# COX2 – Cytochrome c oxidase subunit 2 in Homo sapiens

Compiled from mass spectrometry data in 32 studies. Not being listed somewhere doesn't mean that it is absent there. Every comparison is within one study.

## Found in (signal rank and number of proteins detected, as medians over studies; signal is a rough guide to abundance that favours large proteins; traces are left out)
• interventricular septum — #32 of 5400 (1 study)
• gingival fibroblasts (Homo sapiens with Human alphaherpesvirus 1) — #160 of 5200 (1 study)
• organotypic epidermis — #210 of 6700 (1 study)
• colon mucosa — #220 of 3100 (2 studies, 190 to 250)
• meningioma — #190 of 2100 (1 study)
• EBC-1 cells — #360 of 7100 (1 study)
• meninges — #240 of 2400 (1 study)
• HEL cells — #400 of 5500 (1 study)
• pancreas — #280 of 2600 (2 studies, 220 to 340)
• SEM cells — #540 of 8100 (1 study)
• coronary artery smooth muscle cells — #580 of 3600 (2 studies, 530 to 620)
• macrophages — #600 of 3900 (1 study)
• nasal mucosa — #300 of 860 (1 study)
• pancreatic ductal adenocarcinoma cells — #460 of 1400 (1 study)
• T2 cells — #830 of 4700 (1 study)
• hTERT-BJ-5ta fibroblasts — #600 of 2300 (1 study)
• H1688 cells — #620 of 2200 (1 study)
• KCNR cells — #1400 of 8700 (1 study)
• intervertebral disc (Homo sapiens with Mycobacterium tuberculosis) — #580 of 1400 (1 study)
• colon organoids — #900 of 3300 (1 study)
• liver microtissues — #600 of 1300 (1 study)
• craniopharyngioma — #1200 of 5300 (1 study)
• MAST109 cells — #1700 of 8700 (1 study)
• Mast97 cells — #1800 of 8700 (1 study)
• intervertebral disc — #780 of 1400 (1 study)
• blood platelets — #1800 of 4100 (1 study)
• podocytes — #1600 of 2900 (1 study)
• HMC3 cells — #2900 of 8200 (1 study)
• H9 embryonic stem cells — #2200 of 4600 (1 study)
• LM2 cells — #4200 of 7400 (1 study)

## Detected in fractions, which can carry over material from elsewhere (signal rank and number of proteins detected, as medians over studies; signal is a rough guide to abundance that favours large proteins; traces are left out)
• kidney tubulointerstitium, cellular fraction — #24 of 2000 (1 study)
• glomerulus, cellular fraction — #58 of 2300 (1 study)
• kidney tubulointerstitium, extracellular matrix-enriched fraction — #210 of 1500 (1 study)
• glomerulus, extracellular matrix-enriched fraction — #260 of 1100 (1 study)
• kidney organoids, extracellular matrix — #820 of 3500 (1 study)
• kidney organoids, cellular fraction — #1000 of 4100 (1 study)

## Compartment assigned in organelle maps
• nucleus — HEK293 cells

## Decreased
• surgically resected breast tissue from patients with triple-negative breast cancer | triple-negative breast tumor vs matched adjacent non-tumor tissue | 1.9-fold (n=9)
• formalin-fixed paraffin-embedded pancreas tissue from people | pancreatoblastoma vs normal | 1.5-fold (n=9)
• formalin-fixed paraffin-embedded pancreas tissue from people | pancreatic ductal adenocarcinoma vs normal | 1.8-fold (n=9)